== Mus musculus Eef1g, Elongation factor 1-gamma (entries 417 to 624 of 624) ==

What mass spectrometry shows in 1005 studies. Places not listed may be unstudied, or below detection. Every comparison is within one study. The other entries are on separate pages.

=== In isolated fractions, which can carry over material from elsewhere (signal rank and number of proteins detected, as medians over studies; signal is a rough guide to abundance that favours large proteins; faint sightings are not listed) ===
embryonic stem cells, nuclear extract: #150 of 3200 (2 studies, 24 to 270)
bone marrow, cytoplasm: #230 of 7300 (1 study)
bone marrow neutrophils, neutrophil extracellular traps (Mus musculus with SFTS virus): #170 of 4200 (1 study)
cortical cultures, culture medium: #140 of 2500 (1 study)
embryonic fibroblasts, culture medium: #130 of 2300 (2 studies, 59 to 210)
astrocytes, culture medium: #160 of 3400 (1 study)
hippocampus, cytosol: #250 of 7800 (1 study)
pancreas, soluble fraction: #180 of 4000 (1 study)
MC3T3-E1 cells, matrix vesicles: #120 of 1600 (1 study)
4T1 cells, big extracellular vesicles: #77 of 620 (1 study)
iKras PDAC cells, OOPS organic phase: #160 of 2600 (1 study)
lung, nuclear extract: #270 of 7400 (1 study)
MIN6 cells, extracellular vesicles: #100 of 1100 (1 study)
cytotoxic T cells, extracellular vesicles: #100 of 1100 (2 studies, 90 to 120)
neocortex, 80S ribosomes: #150 of 2200 (1 study)
striatum, synaptosomes: #300 of 7800 (1 study)
4T1 cells, small extracellular vesicles: #200 of 3300 (2 studies, 87 to 300)
inferior colliculus, synaptosome-enriched P2 fraction: #240 of 4700 (1 study)
retina photoreceptor segments, photoreceptor segments: #190 of 3000 (1 study)
bone marrow neutrophils, neutrophil extracellular traps: #240 of 4600 (1 study)
GT1-7 cells, light organelle pellet: #210 of 3500 (1 study)
C2C12 cells, extracellular vesicles: #82 of 540 (1 study)
RAW264.7 osteoclast-like cells, extracellular vesicles: #88 of 610 (1 study)
T-cell blasts, T-cell immunological synaptosomes: #210 of 3300 (1 study)
brain microvessels, microvascular fragments: #350 of 9100 (1 study)
liver, post-nuclear supernatant: #230 of 3800 (1 study)
testis, 80S ribosomes: #140 of 1400 (1 study)
liver, membranes: #220 of 3500 (1 study)
embryonic stem cells, ribosome pellet: #100 of 730 (1 study)
liver, cytoplasm: #310 of 6600 (1 study)
intestinal organoids, mitochondria: #200 of 2700 (1 study)
MC38 cells, culture medium: #160 of 1800 (1 study)
skeletal muscle, cytosol: #150 of 1500 (1 study)
induced regulatory T cells, cell surface: #190 of 2400 (1 study)
brain, pericentric heterochromatin: #210 of 2800 (1 study)
hepatic stellate cells, membranes: #250 of 3900 (1 study)
brain endothelial cells, culture medium: #180 of 2000 (1 study)
dermal fibroblasts, culture medium: #140 of 1200 (2 studies)
Neuro-2a cells, soluble fraction: #150 of 1300 (1 study)
fibroblasts, culture medium: #180 of 1900 (2 studies, 170 to 200)
gonadal white adipocytes, culture medium: #340 of 6900 (1 study)
MIN6 cells, culture medium: #140 of 1100 (1 study)
hepatocytes, culture medium: #160 of 1400 (1 study)
GT1-7 cells, mitochondria: #260 of 3400 (1 study)
AML12 cells, extracellular vesicles: #69 of 240 (1 study)
bone marrow-derived macrophages, culture medium: #160 of 1200 (1 study)
brain endothelial cells, extracellular vesicles: #320 of 4900 (1 study)
primary neurons, culture medium: #100 of 470 (1 study)
cerebral cortex, synaptosomes: #380 of 6400 (2 studies, 340 to 420)
Melan-a cells, culture medium: #140 of 850 (1 study)
retina outer nuclear layer, outer nuclear layer: #270 of 3200 (1 study)
neocortex, polysomes: #220 of 2000 (1 study)
Tm1 cells, culture medium: #150 of 940 (1 study)
skeletal muscle, soluble fraction: #270 of 3100 (1 study)
cultured cancer cell lines, extracellular vesicles: #180 of 1400 (1 study)
blood plasma, extracellular vesicles: #210 of 1700 (2 studies, 180 to 240)
cortical neurons, membranes: #230 of 1900 (1 study)
embryonic stem cells, ribosome-associated proteins: #140 of 730 (1 study)
bone marrow, membranes: #480 of 8500 (1 study)
Engelbreth-Holm-Swarm sarcoma, extracellular matrix: #210 of 1600 (1 study)
dental epithelium, cytoplasm: #150 of 790 (1 study)
epiblast stem cells, chromatin: #340 of 4000 (1 study)
iKras PDAC cells, RNA-bound proteins (OOPS interface): #250 of 2200 (1 study)
heart, decellularized extracellular matrix: #280 of 2600 (1 study)
9091 pancreatic cancer cells, culture medium: #280 of 2700 (1 study)
4T1 cells, microvesicles: #120 of 460 (1 study)
embryonic tissues, ribosomes: #130 of 570 (1 study)
reprogrammed hepatocytes, culture medium: #230 of 1700 (1 study)
kidney, nuclear extract: #480 of 7200 (1 study)
bone marrow-derived macrophages, extracellular vesicles: #160 of 830 (1 study)
brown adipocytes, mitochondria: #330 of 3200 (1 study)
brown adipose tissue, mitochondria: #380 of 4300 (1 study)
lung, extracellular vesicles: #360 of 3600 (1 study)
Melan-A cells, extracellular vesicles: #180 of 830 (1 study)
hippocampus, soluble fraction: #240 of 1500 (1 study)
pancreatic cancer cell lines, culture medium: #160 of 650 (1 study)
pluripotent stem cells, chromatin: #470 of 5600 (1 study)
C2C12 cells, nucleus: #490 of 5800 (1 study)
8661 pancreatic cancer cells, culture medium: #330 of 2600 (1 study)
retina, membranes: #420 of 4200 (1 study)
hippocampus, synaptosomes: #490 of 4800 (5 studies, 450 to 1000)
MC3T3-E1 osteoblasts, extracellular vesicles: #190 of 650 (1 study)
brain, synaptic vesicles: #420 of 3100 (1 study)
brain, extracellular vesicles: #290 of 1500 (2 studies, 37 to 540)
embryonic stem cells, mitotic chromosomes: #420 of 3100 (1 study)
embryonic stem cells, cell surface: #260 of 1000 (1 study)
RAW264.7 cells, phagosomes: #430 of 2800 (1 study)
skeletal muscle, myofibrillar fraction: #280 of 1100 (1 study)
liver, extracellular matrix: #480 of 2800 (1 study)
early differentiated embryonic stem cells, chromatin: #590 of 4200 (1 study)
macrophages, ribosomes: #350 of 1400 (1 study)
dental epithelium, nucleus: #420 of 2000 (1 study)
brain, mitochondria: #470 of 2400 (1 study)
embryonic stem cells, acid-extracted histones: #330 of 1200 (1 study)
cortical neurons, axons: #330 of 1100 (1 study)
cortical neuron neurites, neurites: #660 of 4500 (1 study)
C2C12 myotubes, culture medium: #340 of 1200 (1 study)
heart, membranes: #620 of 3800 (2 studies, 600 to 650)
leptotene/zygotene spermatocytes, chromatin: #450 of 1700 (1 study)
primary hepatocytes, culture medium: #600 of 2900 (1 study)
lung, soluble fraction: #520 of 1900 (1 study)
hippocampus, P2 membrane fraction: #640 of 2900 (1 study)
brain, membranes: #770 of 3900 (3 studies, 640 to 800)
lung, insoluble fraction: #560 of 2000 (1 study)
heart, mitochondria: #570 of 2000 (3 studies, 510 to 680)
urinary bladder, integral membranes: #550 of 1800 (1 study)
pachytene/diplotene/diakinesis spermatocytes, chromatin: #590 of 2000 (1 study)
spleen, integral membranes: #620 of 2200 (1 study)
liver, nucleus: #710 of 2800 (1 study)
bone marrow-derived dendritic cells, phagosomes: #640 of 2300 (1 study)
kidney, extracted fraction: #660 of 2300 (1 study)
spinal cord, insoluble fraction: #860 of 3800 (1 study)
cerebellum, synaptic membranes: #780 of 3000 (1 study)
embryonic stem cells, chromatin: #910 of 3900 (4 studies, 530 to 1200)
liver, mitochondria: #790 of 2700 (1 study)
prefrontal cortex, synaptic membranes: #880 of 3100 (1 study)
cerebral cortex, synaptoneurosomes: #1700 of 8600 (1 study)
brain, synaptoneurosomes: #1200 of 4300 (1 study)

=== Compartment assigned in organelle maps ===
cytosol: RAW264.7 cells
cytoplasm: liver

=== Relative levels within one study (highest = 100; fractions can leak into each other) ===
liver 100, brain 54, kidney 50
thymus 100, spleen 80, lung 23, kidney 16
BV-2 cells 100, cultured microglia 74, microglia 25
liver 100, brain 57, kidney 57
bone marrow 100, spleen 87, liver 74, stomach 68, down to heart 32
dorsal root ganglion 100, paw skin 70, dorsal spinal cord 42, sciatic nerve 15

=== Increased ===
aorta arch of adult male Ldlr-/- mice | high-fat diet vs normal chow diet | 1.6-fold (n=5)
aorta segments of adult male Apoe-/- mice | angiotensin II infusion vs saline | 1.9-fold (n=48)
aorta segments of adult male Ldlr-/- mice | angiotensin II infusion vs saline | 1.8-fold (n=48)
aortic arch of 10-week-old mice (formalin-fixed, paraffin-embedded) | LmnaG609G/G609G progeria (Mmp13+/+) vs wild type | 1.5-fold (n=5)
primary B cells from mouse lymph nodes, activated in culture | LPS + IL-4 stimulation vs naive | 3.6-fold (n=3)
primary B cells from mouse lymph nodes | activated vs naive | 4.1-fold (n=3)
CD19+ B cells sorted from lymph nodes of adult C57BL/6 mice | LPS and IL-4 (24 h) vs naive | 3.5-fold (n=3)
B cells purified from lymph nodes of adult C57BL/6 mice | anti-CD40 (40 h) vs naive | 1.9-fold (n=3)
B cells purified from lymph nodes of adult C57BL/6 mice | anti-CD40 + IL-4 (40 h) vs naive | 2.7-fold (n=3)
B cells purified from lymph nodes of adult C57BL/6 mice | anti-IgM (40 h) vs naive | 3.6-fold (n=3)
B cells purified from lymph nodes of adult C57BL/6 mice | anti-IgM + anti-CD40 (40 h) vs naive | 3.6-fold (n=3); this study has 2 more such comparisons
blastocysts from C57BL/6J female x PWK/PhJ male mice, cultured in vitro from 8-cell embryos vs full-grown oocytes of C57BL/6J female mice | blastocyst vs full-grown oocyte | 2.4-fold (n=2)
blood plasma of C57BL/6 (Black) mice | 12 days after Trypanosoma brucei brucei infection vs before infection, in control Black mice | 2.6-fold (n=3)
blood plasma of haptoglobin-knockout mice | 12 days after Trypanosoma brucei brucei infection vs before infection, in haptoglobin-knockout mice | 2.4-fold (n=3)
flow-sorted bone marrow neutrophils of adult mice | Candida albicans infection (5 days) vs PBS injection | 1.7-fold (n=3)
naive CD4 T cells sorted from lymph nodes of mice | 24 h anti-CD3/CD28 activation vs resting, wild type | 2-fold (n=3)
CD8+ T cells from wild-type mice | CD3/CD28 stimulation for 48 h vs not stimulated, Foxk1 knockout | 2.3-fold (n=4)
hearts of 26-day-old Bud23 fl/fl mice | Bud23 knockout (Mck-Cre) vs Cre-negative littermate control | 2.6-fold (n=3)
heart tissue of mice | heterozygous Chchd10 mutant knock-in vs wild type | 1.3-fold (n=4)
liver of LAP-tTA/tetO-MYC mice | MYC-driven hepatocellular carcinoma (MYC on) vs normal liver (MYC off) | 2.5-fold (n=9)
livers of adult female mice after 24 h fasting | hepatocyte Tsc1 knockout with RagA GTP vs wild type | 1.4-fold (n=4)
cultured primary mouse mast cells | IgE, IL-4 and IL-33 vs untreated | 2-fold (n=4)
naive CD4+ T cells purified from spleens of mice | 24 h activation with anti-CD3/CD28 vs resting, young mice | 3.2-fold (n=3)
mouse NIH/3T3 fibroblasts | cycloheximide vs control | 1.5-fold (n=4)
primary hepatocytes isolated from liver of adult male C57BL/6NTac mice and 2D-cultured vs liver of adult male C57BL/6NTac mice | 24 h 2D culture of primary hepatocytes vs whole liver | 2.6-fold (n=8)
right ventricle of mice | Pkp2 conditional knockout vs control | 1.4-fold (n=5)
sperm from the cauda epididymis of 8-week-old male mice | Tmem232 knockout vs wild type | 3.4-fold (n=3)
flow-sorted splenic CD4+ T cells from Plasmodium chabaudi-infected mice at day 6 of infection | activated (CD11a-positive) vs control (CD11a-negative) CD4+ T cells, in wild-type mice | 1.7-fold (n=3)
flow-sorted splenic CD4+ T cells from Plasmodium chabaudi-infected mice at day 6 of infection | activated (CD11a-positive) vs control (CD11a-negative) CD4+ T cells, in P2rx7 knockout mice | 1.9-fold (n=3)

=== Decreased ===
conditioned medium of lethally irradiated mouse 3T3-J2 fibroblast feeder cells | low-quality vs standard-quality feeder layer, medium at 16 h | 1.6-fold (n=3)
splenic follicular B cells from mice, sorted and activated in culture with anti-IgM and IL-4 for 24 h | Myc knockout vs control | 1.5-fold (n=3)
primary B cells from mouse lymph nodes, activated in culture | rapamycin vs no rapamycin, both with anti-IgM + anti-CD40 + IL-4 | 1.8-fold (n=3)
primary B cells from mouse lymph nodes | MYCi361 vs untreated, both activated | 1.7-fold (n=3)
subcellular fractions of mouse Ba/F3 cells expressing FLT3-ITD in the juxtamembrane domain | midostaurin (100 nM, 24 h) vs untreated | 2-fold (n=3)
conditioned medium (secretome) of cultured wild-type mouse bone marrow-derived macrophages | M1 polarisation vs M0, wild-type macrophages | 1.6-fold (n=4)
mouse embryonic fibroblasts and early iPSC colonies during reprogramming with Yamanaka factors | CYLD-deficient vs wild-type, day 3 of reprogramming | 1.7-fold (n=3)
mouse embryonic fibroblasts and early iPSC colonies during reprogramming with Yamanaka factors | CYLD-deficient vs wild-type, day 4 of reprogramming | 1.9-fold (n=3)
chromatin purified by SPACE from 46C mouse embryonic stem cells | 2i + LIF medium vs serum + LIF medium | 1.5-fold (n=2)
mouse E14 embryonic stem cells | mTOR inhibitor (24 h) vs untreated | 1.6-fold (n=3)
mouse E14 embryonic stem cells | mTOR inhibitor (48 h) vs untreated | 1.7-fold (n=3)
Percoll-purified mitochondria from hearts of mice | Polrmt knockout vs control | 1.7-fold (n=9)
neutrophils differentiated from mouse Hoxb8 cells for 4 days vs mouse Hoxb8 cell-derived progenitors, before differentiation | day 4 neutrophils vs day 0 progenitors, control cells | 1.8-fold (n=3)
whole lenses of postnatal day 30 C57BL/6J mice vs whole lenses of postnatal day 1 C57BL/6J mice | postnatal day 30 vs postnatal day 1, wild type | 1.6-fold (n=3)
matrix vesicles isolated from extracellular matrix of MC3T3-E1 mouse osteoblast cultures | day 21 vs day 7 of osteogenic differentiation | 1.7-fold (n=3)
mouse MH22a hepatoma cells | tirapazamine-resistant subline (kept in 5 µM tirapazamine) vs parental line | 1.4-fold (n=3)
oocyte-like cells (mini-oocytes) induced in culture from mouse embryonic stem cells vs fully grown oocytes collected from ovaries of mice | 4F mini-oocytes (day 21) vs in vivo fully grown oocytes | 1.7-fold (n=3)
testes of adult mice | Mov10l1 conditional knockout vs littermate control | 2.7-fold (n=5)

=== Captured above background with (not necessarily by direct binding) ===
brain tissue of wild-type and R6/2 Huntington's disease model mice, co-immunoprecipitation | anti-RBM5 mouse antibody pull-down vs no-antibody control, R6/2 model | quantified only in HD RBM5 mouse Ab (n=4)
streptavidin pull-downs of biotinylated proteins from BV-2 mouse microglia expressing TurboID alone vs streptavidin pull-downs of biotinylated proteins from untransduced BV-2 mouse microglia | TurboID-expressing cells vs untransduced cells, both with biotin and PBS | 2.6-fold (n=3)
affinity pull-downs from cultured mouse cells | TUBA4A pull-down vs GFP alone | 2.2-fold (n=8)
co-immunoprecipitates from cultured mouse hippocampal neurons (DIV 20) | alpha-adducin pull-down vs control IgG | quantified only in adducin bait (n=2)
streptavidin pull-downs of BirA*-fusion proximity labeling in mouse embryonic fibroblasts (MEFs) | BirA*-Roquin-1 pull-down vs BirA* alone | 3.5-fold (n=4)
anti-FLAG pull-downs from mouse embryonic fibroblasts | HDAC1-FLAG pull-down vs control pull-down | quantified only in HDAC1-FLAG (n=4)
streptavidin pull-downs from mouse N2a cells stably expressing myc-APEX2-CCNF | APEX2-CCNF biotinylation with biotin-phenol vs without biotin-phenol | 2.8-fold (n=3)
anti-DDX41 or IgG immunoprecipitates from mouse retina | anti-DDX41 pull-down from wild-type vs IgG control pull-down | 44-fold (n=4)
sciatic nerve axoplasm of mice, pulled down with biotinylated RNA | B2 SINE 5' fragment RNA pull-down vs biotin-only pull-down | 4.8-fold (n=3)

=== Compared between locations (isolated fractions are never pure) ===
extracellular vesicles from mouse 4T1 breast cancer cells | MoVes vs large EVs | 1.8-fold lower (n=3)
Mus musculus | brain capillary fraction vs whole brain lysate | 2.1-fold lower (n=4)
Mus musculus | GFP-positive interneurons vs GFP-negative cells, both sham | 1.8-fold lower (n=6)
Mus musculus | dorsal spinal cord vs dorsal root ganglia | 2.3-fold lower (n=6)
Mus musculus nuclear extract | kidney vs liver, ZT4 | 2.8-fold lower (n=3)
Mus musculus nuclear extract | kidney vs liver, ZT7 | 3.5-fold lower (n=3)
heart tissue of mice | left atrium vs left ventricle | 1.7-fold higher (n=3)
Mus musculus | liver vs kidney | 1.3-fold higher (n=4)
Mus musculus | liver vs brain | 1.8-fold higher (n=2)
Mus musculus | liver vs brain | 1.7-fold higher (n=2)
Mus musculus membranes | lung vs liver | 2-fold lower (n=3)
Mus musculus nuclear extract | lung vs liver, ZT7 | 2.9-fold lower (n=3)
Mus musculus nuclear extract | lung vs liver, ZT10 | 2.3-fold lower (n=3)
Mus musculus | outer nuclear layer vs photoreceptor segments, in control mice | 1.7-fold lower (n=6)
Mus musculus T-cell blasts | exosomes vs parental cell lysate | 2.3-fold higher (n=3)

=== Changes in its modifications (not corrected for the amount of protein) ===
S237 phosphorylation (Q9D8N0): hippocampus of adult male C57BL/6N mice | pilocarpine-induced status epilepticus vs mock treatment, both 4 h after, diazepam given to both | 1.9-fold higher (n=4)
S298 phosphorylation (Q9D8N0): quiescent primary lung fibroblasts from mice, grown to confluence in culture | 450 mOsm/l medium vs 350 mOsm/l control, both at 37 °C | 1.3-fold higher (n=2)
S298 phosphorylation (Q9D8N0): quiescent primary lung fibroblasts from mice, grown to confluence in culture | 32 °C vs 37 °C, both in 350 mOsm/l medium | 1.4-fold lower (n=2)
S387 phosphorylation (Q9D8N0): mouse NMuMG mammary epithelial cells stably expressing the indicated construct | full-length Fgfr2 overexpression vs GFP | 2.2-fold higher (n=4)
S387 phosphorylation (Q9D8N0): mouse NMuMG mammary epithelial cells stably expressing the indicated construct | Fgfr2 lacking exon 18 overexpression vs GFP | 3-fold higher (n=4)
T46 phosphorylation (Q9D8N0): mouse 3T3-L1 adipocytes differentiated in culture | chronic insulin vs untreated, both insulin-stimulated | 2.4-fold lower (n=4)
T46 phosphorylation (Q9D8N0): liver of mice | long-acting glucagon analogue vs vehicle, chow diet | 3.4-fold lower (n=4)
T46 phosphorylation (Q9D8N0): mouse NMuMG mammary epithelial cells stably expressing the indicated construct | full-length Fgfr2 overexpression vs GFP | 1.6-fold higher (n=4)
T46 phosphorylation (Q9D8N0): mouse NMuMG mammary epithelial cells stably expressing the indicated construct | Fgfr2 lacking exon 18 overexpression vs GFP | 3.2-fold higher (n=4)
T46 phosphorylation (Q9D8N0): mouse NMuMG mammary epithelial cells stably expressing the indicated construct | Fgfr2 lacking exon 18 vs full-length Fgfr2 | 1.9-fold higher (n=4)
T46 phosphorylation (Q9D8N0): mouse NMuMG mammary epithelial cells stably expressing the indicated construct | Fgfr2 lacking exon 18 fused to Bicc1 vs full-length Fgfr2 fused to Bicc1 | 2.2-fold higher (n=3)